== Armc6 (Armadillo repeat-containing protein 6) in Mus musculus ==

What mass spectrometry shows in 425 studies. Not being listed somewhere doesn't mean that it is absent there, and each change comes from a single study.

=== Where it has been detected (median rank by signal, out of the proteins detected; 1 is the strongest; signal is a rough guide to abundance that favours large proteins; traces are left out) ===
- spermatogonia — no. 790 of 7300 (1 study)
- primary neurons — no. 1100 of 9200 (1 study)
- spermatocytes — no. 1100 of 7000 (1 study)
- cortical neurons (Mus musculus with West Nile virus) — no. 1100 of 4800 (1 study)
- Neuro-2a cells — no. 1400 of 7200 (2 studies, 1100 to 1600)
- midbrain — no. 1200 of 5100 (1 study)
- reticulocytes — no. 830 of 2000 (1 study)
- cortical neurons — no. 1400 of 5200 (8 studies, middle half 1100 to 1700)
- peripheral nerve — no. 1100 of 2900 (1 study)
- cultured hippocampal neurons — no. 1400 of 4400 (1 study)
- cortico-hippocampal neurons — no. 1300 of 3800 (1 study)
- hippocampal neurons — no. 1900 of 7300 (2 studies, 1000 to 2700)
- thalamus — no. 2000 of 8800 (1 study)
- embryo head — no. 1900 of 7400 (1 study)
- mixed forebrain culture — no. 1300 of 3300 (1 study)
- embryonic cerebral cortex — no. 1800 of 6200 (2 studies, 800 to 2800)
- NSC-34 cells — no. 1800 of 6300 (1 study)
- left atrium — no. 1700 of 5500 (1 study)
- pancreas — no. 2000 of 7900 (1 study)
- right atrium — no. 1700 of 5500 (1 study)
- hippocampal CA pyramidal cell layer — no. 1500 of 3800 (1 study)
- Ba/F3 cells — no. 1700 of 4900 (3 studies, 1300 to 1800)
- ventral tegmental area — no. 1400 of 3200 (1 study)
- C2C12 myotubes — no. 1500 of 3600 (3 studies, 940 to 3100)
- hypothalamus — no. 1900 of 6000 (7 studies, 970 to 2900)
- prefrontal cortex — no. 1900 of 5600 (4 studies, 1500 to 2400)
- heart left ventricle — no. 1800 of 5000 (3 studies, 1600 to 3400)
- cerebral cortex — no. 1900 of 5000 (13 studies, middle half 1500 to 2200)
- C2C12 cells — no. 2100 of 6100 (2 studies, 1500 to 2700)
- cytotoxic T cells — no. 2200 of 6600 (5 studies, 1900 to 3400)
- dentate gyrus granule cell layer — no. 1600 of 3700 (1 study)
- hepatoma cells — no. 2500 of 8600 (1 study)
- pluripotent stem cells — no. 2300 of 7000 (1 study)
- diaphragm — no. 2100 of 6100 (1 study)
- nucleus accumbens — no. 2000 of 5400 (1 study)
- activated splenocytes — no. 2000 of 5000 (1 study)
- gastruloids — no. 2000 of 5000 (1 study)
- head — no. 2100 of 5800 (1 study)
- CLU177 cells — no. 1800 of 4100 (1 study)
- somites — no. 2500 of 7500 (1 study)
- dentate gyrus — no. 1700 of 3800 (2 studies, 1700 to 1800)
- ML-1 cells — no. 2400 of 7000 (1 study)
- corpus callosum — no. 2000 of 5100 (2 studies, 1900 to 2200)
- iKras PDAC cells — no. 2100 of 5100 (1 study)
- visceral adipose tissue — no. 2700 of 8700 (1 study)
- hippocampus — no. 1900 of 4400 (38 studies, middle half 1700 to 2300)
- brain — no. 2100 of 5200 (40 studies, middle half 1700 to 2400)
- anterior presomitic mesoderm — no. 2500 of 7500 (1 study)
- cortical astrocytes — no. 2400 of 6500 (1 study)
- N9 microglia — no. 2300 of 6300 (1 study)
- LM3 cells — no. 2200 of 5800 (1 study)
- posterior presomitic mesoderm — no. 2600 of 7400 (1 study)
- CD8+ T cells — no. 2500 of 6800 (12 studies, middle half 1900 to 3700)
- round spermatids — no. 2400 of 6100 (2 studies, 1700 to 3100)
- subcutaneous adipose tissue — no. 2900 of 8700 (1 study)
- neural stem cells — no. 2000 of 4000 (3 studies, 1600 to 4800)
- muscle satellite cells — no. 1600 of 2700 (1 study)
- primary myoblasts — no. 2400 of 6000 (1 study)
- forebrain excitatory neurons — no. 2100 of 4700 (1 study)
- E0771 cells — no. 2400 of 6000 (1 study)
- NIH-3T3 cells — no. 2200 of 4900 (7 studies, 1100 to 2800)
- cerebellum — no. 2400 of 6000 (5 studies, 2100 to 2900)
- sciatic nerve — no. 2300 of 5500 (6 studies, 1500 to 3100)
- embryonic stem cells — no. 2200 of 5000 (24 studies, middle half 1700 to 2800)
- NCU10K cells — no. 1900 of 3600 (1 study)
- neural progenitor cells — no. 2200 of 4600 (2 studies, 1600 to 2800)
- blood progenitor cells — no. 2900 of 8300 (1 study)
- MPC3 cells — no. 1600 of 2500 (1 study)
- spleen — no. 2600 of 6600 (7 studies, 2200 to 4300)
- rectus femoris muscle — no. 1700 of 2700 (1 study)
- Pfa1 cells — no. 2100 of 4100 (1 study)
- fibroblasts — no. 2900 of 7900 (1 study)
- GT1-7 cells — no. 2000 of 3700 (1 study)
- neocortex — no. 2400 of 5100 (1 study)
- MH22a cells — no. 2600 of 6300 (1 study)
- RAW264.7 cells (Mus musculus with Streptococcus suis) — no. 1800 of 2800 (1 study)
- striatum — no. 2500 of 5700 (7 studies, 1200 to 4300)
- lens fiber cells — no. 1600 of 2300 (1 study)
- embryo — no. 2500 of 5400 (2 studies, 2200 to 2800)
- dorsal root ganglion — no. 3000 of 7900 (3 studies, 2700 to 3200)
- quadriceps muscle — no. 2300 of 4700 (2 studies, 2200 to 2500)
- granulosa cells — no. 2000 of 3200 (1 study)
- BV-2 cells — no. 2900 of 7100 (2 studies, 2300 to 3600)
- RAW264.7 cells — no. 2500 of 5300 (3 studies, 2500 to 2800)
- activated CD4+ T cells — no. 2400 of 4600 (2 studies, 2200 to 2500)
- cortex — no. 2600 of 5400 (2 studies, 1900 to 3200)
- AML cells — no. 2600 of 5600 (1 study)
- MutuDC cells — no. 2800 of 6400 (1 study)
- spinal cord — no. 2100 of 3500 (3 studies, 1700 to 2200)
- brown adipose tissue — no. 2800 of 6300 (2 studies)
- mast cells — no. 2900 of 6600 (1 study)
- immortalized macrophages — no. 2500 of 4900 (1 study)
- right ventricle — no. 2500 of 4900 (2 studies, 1800 to 3200)
- lens — no. 2000 of 3100 (2 studies, 1800 to 2200)
- pancreatic cancer organoids — no. 2600 of 5100 (1 study)
- BMA3.1A7 cells — no. 2700 of 5500 (1 study)
- blastocyst — no. 2600 of 5100 (2 studies, 2500 to 2700)
- olfactory bulb — no. 2100 of 3200 (2 studies, 1700 to 2400)
- colon epithelial cells — no. 2800 of 5800 (4 studies, 1000 to 3500)
- bEnd.3 cells — no. 2700 of 5300 (2 studies, 2700 to 2800)
- embryonic fibroblasts — no. 3000 of 6500 (18 studies, middle half 2500 to 3600)
- pancreatic cancer cells — no. 3200 of 7100 (1 study)
- immortalized bone marrow-derived macrophages — no. 2700 of 5100 (3 studies, 1300 to 2900)
- neuroblastoma tumor — no. 3400 of 8200 (2 studies, 3300 to 3500)
- retinal progenitor cells — no. 2600 of 4700 (1 study)
- MII oocytes — no. 2700 of 5200 (2 studies, 2500 to 3000)
- fetal liver HSPCs — no. 2200 of 3300 (1 study)
- late 2-cell embryo — no. 2800 of 5200 (2 studies, 2700 to 2900)
- MIN6 cells — no. 3500 of 8300 (1 study)
- skeletal muscle — no. 2600 of 4600 (5 studies, 2100 to 4400)
- muscle stem cells — no. 3200 of 6900 (1 study)
- B16-F10 cells — no. 3300 of 7400 (1 study)
- gonadal adipose tissue — no. 3100 of 6400 (1 study)
- Y1 cells — no. 2300 of 3400 (1 study)
- Th2 cells — no. 3300 of 7200 (2 studies, 2400 to 4200)
- lung — no. 3300 of 7000 (9 studies, middle half 3100 to 4800)
- Hepa 1-6 cells — no. 3500 of 7800 (1 study)
- small cell lung cancer cells — no. 3000 of 5700 (1 study)
- IMG microglial cells — no. 3500 of 7700 (2 studies, 2900 to 4100)
- MEF cells — no. 2900 of 5100 (1 study)
- CD4+ T cells — no. 3400 of 7100 (6 studies, 2500 to 4700)
- retina — no. 3200 of 6100 (5 studies, 2000 to 3800)
- muscle — no. 2400 of 3500 (1 study)
- liver sinusoidal endothelial cells — no. 3300 of 6500 (1 study)
- B cells — no. 3400 of 6800 (2 studies, 2900 to 3800)
- oocytes — no. 2800 of 4700 (2 studies, 2400 to 3300)
- late 1-cell embryo — no. 3000 of 5200 (2 studies, 2700 to 3300)
- J774A.1 cells — no. 3200 of 5900 (1 study)
- mIMCD-3 cells — no. 3000 of 5100 (2 studies, 2600 to 3300)
- γδT17 cells — no. 3300 of 6100 (1 study)
- kidney — no. 3400 of 6700 (9 studies, middle half 3300 to 4200)
- heart — no. 2900 of 4900 (6 studies, 1100 to 4600)
- lung adenocarcinoma cells — no. 3200 of 5500 (1 study)
- pancreatic islets — no. 3600 of 7200 (4 studies, 2900 to 3900)
- T-cell blasts — no. 2800 of 4100 (1 study)
- testis — no. 3700 of 7200 (5 studies, 3200 to 4400)
- large intestine — no. 3700 of 7300 (1 study)
- left ventricle — no. 3100 of 4900 (3 studies, 1900 to 3800)
- T cells — no. 3600 of 6800 (2 studies, 3100 to 4100)
- soleus muscle — no. 2900 of 4500 (4 studies, 1800 to 3200)
- activated B cells — no. 3900 of 7800 (2 studies, 2900 to 4800)
- liver — no. 3500 of 6400 (21 studies, middle half 3200 to 4400)
- mini-oocytes — no. 3400 of 6000 (1 study)
- cardiac outflow tract — no. 3500 of 6200 (1 study)
- neural retina — no. 3500 of 6200 (2 studies, 3300 to 3700)
- lymph node T cells — no. 3700 of 7000 (1 study)
- AML12 cells — no. 2800 of 4100 (3 studies, 220 to 3300)
- ileum — no. 3500 of 6100 (1 study)
- bone marrow — no. 3900 of 7600 (2 studies, 2600 to 5200)
- cortical cultures (Mus musculus with Human alphaherpesvirus 1) — no. 2900 of 4100 (1 study)
- skin fibroblasts — no. 3300 of 5400 (1 study)
- epididymal white adipose tissue — no. 3700 of 6700 (2 studies, 3200 to 4200)
- calvarial osteoblasts — no. 3100 of 4800 (1 study)
- CGR8 cells — no. 3500 of 6000 (1 study)
- distal colon — no. 3500 of 6000 (1 study)
- frontal cortex — no. 3400 of 5400 (2 studies, 2500 to 4200)
- kidney glomerulus — no. 4300 of 8800 (1 study)
- forebrain — no. 4000 of 7600 (1 study)
- podocytes — no. 4000 of 7400 (1 study)
- spinal cord stem cell cultures — no. 3200 of 4900 (1 study)
- lung fibroblasts — no. 3900 of 7100 (1 study)
- gonadal white adipocytes — no. 4100 of 7600 (1 study)
- bone marrow-derived macrophages — no. 3800 of 6300 (5 studies, 2700 to 5100)
- subcutaneous white adipose tissue — no. 4000 of 7100 (2 studies, 3100 to 4800)
- glomerulus — no. 4100 of 7400 (2 studies, 2600 to 5500)
- stomach — no. 4100 of 7400 (2 studies, 3400 to 4800)
- thymus — no. 4200 of 7900 (2 studies, 4100 to 4400)
- paw skin — no. 4000 of 6900 (2 studies, 3800 to 4300)
- kidney tubules — no. 4000 of 6600 (1 study)
- spinal cord neural stem cells — no. 3600 of 5400 (1 study)
- proximal colon — no. 3800 of 5900 (1 study)
- peritoneal macrophages — no. 4100 of 6800 (1 study)
- ovary — no. 4400 of 7900 (1 study)
- thoracic aorta — no. 4400 of 7900 (1 study)
- glomeruli — no. 5000 of 9700 (1 study)
- hematopoietic progenitor cells — no. 4100 of 6600 (1 study)
- hippocampal graft (Homo sapiens with Mus musculus) — no. 4600 of 7600 (1 study)
- lung tumor — no. 3900 of 5500 (1 study)
- colon — no. 4800 of 8200 (4 studies, 2200 to 5200)
- tenocytes — no. 4300 of 6200 (1 study)
- small intestine — no. 4600 of 6900 (1 study)
- intestine — no. 4900 of 7800 (2 studies, 4700 to 5100)
- spinal cord macrophages — no. 5500 of 8400 (1 study)

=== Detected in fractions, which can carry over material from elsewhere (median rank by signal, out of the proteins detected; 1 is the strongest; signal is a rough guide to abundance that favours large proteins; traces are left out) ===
- cortical neuron neurites, neurites — no. 560 of 4500 (1 study)
- hippocampus, cytosol — no. 1100 of 7800 (1 study)
- cerebral cortex, cytosol — no. 1200 of 8200 (1 study)
- cortical neuron soma, soma — no. 1100 of 5800 (1 study)
- brain, pericentric heterochromatin — no. 800 of 2800 (1 study)
- C2C12 cells, cytoplasm — no. 1400 of 6900 (1 study)
- stem cells, chromatin — no. 1200 of 4300 (1 study)
- cerebral cortex, synaptoneurosomes — no. 1800 of 8600 (1 study)
- kidney, nuclear extract — no. 1800 of 7200 (1 study)
- cerebral cortex, synaptosomes — no. 1900 of 8100 (1 study)
- hippocampus, synaptosomes — no. 2000 of 8100 (1 study)
- embryonic stem cells, chromatin — no. 2200 of 7900 (1 study)

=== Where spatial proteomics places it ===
- cytosol — E14TG2a cells
- cytoplasm — liver

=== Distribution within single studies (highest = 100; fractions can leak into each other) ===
- brain 100, kidney 39, liver 33
- blastocyst 100, 4-cell embryo 83, 8-cell embryo 73, late 2-cell embryo 69, down to late 1-cell embryo 49
- BV-2 cells 100, microglia 16, cultured microglia 9
- brain 100, liver 49, kidney 35
- brain 100, spleen 49, bone marrow 46, skeletal muscle 39, down to kidney 29
- sciatic nerve 100, dorsal spinal cord 85, dorsal root ganglion 80, paw skin 46
- fractions of neural stem cells: cytosol 100, whole 75, nucleus 23
- fractions of 4T1 cells: blebbisomes 100, large extracellular vesicles 58, small extracellular vesicles 24

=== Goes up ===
- primary B cells from mouse lymph nodes, activated in culture | LPS + IL-4 stimulation vs naive | 2.3-fold (n=3)
- primary B cells from mouse lymph nodes | activated vs naive | 1.6-fold (n=3)
- CD19+ B cells sorted from lymph nodes of adult C57BL/6 mice | LPS and IL-4 (24 h) vs naive | 1.6-fold (n=3)
- B cells purified from lymph nodes of adult C57BL/6 mice | anti-CD40 + IL-4 (40 h) vs naive | 2.8-fold (n=3)
- B cells purified from lymph nodes of adult C57BL/6 mice | anti-IgM (40 h) vs naive | 1.8-fold (n=3)
- B cells purified from lymph nodes of adult C57BL/6 mice | anti-IgM + anti-CD40 (40 h) vs naive | 2.3-fold (n=3)
- B cells purified from lymph nodes of adult C57BL/6 mice | anti-IgM + anti-CD40 + IL-4 (40 h) vs naive | 3.2-fold (n=3)
- B cells purified from lymph nodes of adult C57BL/6 mice | anti-IgM + IL-4 (40 h) vs naive | 3-fold (n=3)
- CD8+ T cells from wild-type mice | CD3/CD28 stimulation for 48 h vs not stimulated, Foxk1 knockout | 2.4-fold (n=4)
- mouse embryonic fibroblasts and early iPSC colonies during reprogramming with Yamanaka factors | day 3 vs day 0 of reprogramming, wild-type | 2.1-fold (n=3)
- mouse embryonic stem cells (E14TG2a) differentiated towards epiblast-like cells | 48 h of epiblast-like cell induction vs untreated | 1.6-fold (n=4)
- mouse embryonic stem cells (E14TG2a) differentiated towards epiblast-like cells | 72 h of epiblast-like cell induction vs untreated | 1.6-fold (n=4)
- mouse E14Tg2a embryonic stem cells | epiblast-like stem cells (72 h) vs 2iL ground state | 1.5-fold (n=3)
- mouse E14Tg2a embryonic stem cells | 2iL to serum/LIF for 3 days vs 2iL | 1.6-fold (n=3)
- mouse E14Tg2a embryonic stem cells | 2iL to serum/LIF for 7 days vs 2iL | 1.6-fold (n=3)
- immortalized bone-marrow-derived macrophages from mice | Pam3CSK4 priming then transfected Kdo2-lipid A vs untreated | 2-fold (n=3)
- inguinal white adipose tissue of adult male C57BL/6J mice | high-fat diet-induced obesity vs chow-fed control | 1.8-fold (n=5)
- mouse kidney medullary (KM) cells | ethanol vs untreated, in wild-type cells | 2.4-fold (n=3)
- cytoplasmic fraction of livers from 3-month-old C57BL/6 mice | hepatocyte-specific Atg7 knockout vs control | 3-fold
- oocyte-like cells (mini-oocytes) induced in culture from mouse embryonic stem cells vs fully grown oocytes collected from ovaries of mice | 4F mini-oocytes (day 21) vs in vivo fully grown oocytes | 3-fold (n=3)
- oocyte-like cells (mini-oocytes) induced in culture from mouse embryonic stem cells vs fully grown oocytes collected from ovaries of mice | 8F mini-oocytes (day 21) vs in vivo fully grown oocytes | 2.4-fold (n=3)
- naive CD4+ T cells purified from spleens of mice | 24 h activation with anti-CD3/CD28 vs resting, young mice | 4.1-fold (n=3)
- mouse NIH/3T3 fibroblasts | cycloheximide vs control | 1.6-fold (n=4)

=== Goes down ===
- primary B cells from mouse lymph nodes, activated in culture | rapamycin vs no rapamycin, both with anti-IgM + anti-CD40 + IL-4 | 1.5-fold (n=3)
- cortex and hippocampus of mouse brain | Lamp2a knockout vs wild type | 1.8-fold (n=3)
- brain of C57BL/6J mice | 4 weeks vs 1 week of age | 1.9-fold (n=9)
- isolated colonic epithelial cells of mice | Citrobacter rodentium infection (14 days) vs uninfected, in epithelial Dhps-deleted mice | 6.6-fold (n=3)
- EpCAM+ colonic epithelial cells sorted from distal colon of C57BL/6 mice | CRM12 C. rodentium-attached cells (6 dpi) vs uninfected | 1.3-fold (n=3)
- EpCAM+ colonic epithelial cells sorted from distal colon of C57BL/6 mice | C. rodentium-attached vs non-attached cells, CRM12 infection at 6 dpi | 1.4-fold (n=3)
- cultured mouse cells with mutant ZNG1 vs cultured mouse cells with wild-type ZNG1 | ZNG1 mutant vs wild type, both with Beng50 | 1.6-fold (n=4)
- mouse Hepa1-6 hepatoma cells | 6-AN/Cys@ZIF-8 (24 h) vs untreated | 3.6-fold (n=4)
- cultured primary mouse mast cells | IgE and IL-4 vs untreated | 1.5-fold (n=4)
- mouse embryonic fibroblast (MEF) cells | osmotic stress (sucrose 450 mosm/L, 24 h) vs control medium, both mock transfected | 1.5-fold (n=5)
- mouse NIH-3T3 fibroblasts | valinomycin with oleic acid vs valinomycin alone | 1.7-fold (n=3)
- oocytes isolated from mouse ovaries | postnatal day 5 vs day 2 | 1.7-fold (n=6)

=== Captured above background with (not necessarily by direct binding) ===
- streptavidin pull-downs of biotinylated proteins from mouse cortical neurons | PSD95 turboID vs no turboID | quantified only in PSD95 turboID (n=2)
- affinity pull-downs from cultured mouse cells | TUBA4A pull-down vs GFP alone | quantified only in TUBA4A bait (n=8)
- streptavidin pull-downs of biotin-tetrazine clicked proteins from mouse DC2.4 dendritic cells | 10 µM sterculic acid vs vehicle, no LPS | 2.6-fold (n=3)
- streptavidin pull-downs of biotin-tetrazine clicked proteins from mouse DC2.4 dendritic cells | 10 µM sterculic acid vs vehicle, both after 100 ng/mL LPS for 24 h | 2.1-fold (n=3)
- anti-FLAG pull-downs from Atg7 knockout mouse embryonic fibroblasts | ATG7(2) pull-down vs empty vector pull-down | 2.6-fold (n=3)

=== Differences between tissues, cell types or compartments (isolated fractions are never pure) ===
- Mus musculus | isolated brain endothelial cells vs full brain tissue | 12-fold lower (n=4)
- Mus musculus | kidney vs brain | 2.6-fold lower (n=2)
- Mus musculus | kidney vs brain | 2.9-fold lower (n=2)
- Mus musculus | liver vs brain | 3-fold lower (n=2)
- Mus musculus | liver vs brain | 2.1-fold lower (n=2)
- Mus musculus nuclear extract | lung vs liver, ZT7 | 1.7-fold lower (n=3)
- mouse neural stem cells | nucleus vs cytosol | 4.1-fold lower (n=4)
- Mus musculus | outer nuclear layer vs photoreceptor segments, in control mice | 18-fold higher (n=6)